# Complement C4 (LOC106573398), Salmo salar

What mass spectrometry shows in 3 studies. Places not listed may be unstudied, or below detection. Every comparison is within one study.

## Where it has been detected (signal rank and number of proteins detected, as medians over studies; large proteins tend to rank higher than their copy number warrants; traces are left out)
- blood serum [#16 of 440 (1 study)]
- blood plasma [#16 of 370 (1 study)]
- pituitary gland [#2700 of 9400 (1 study)]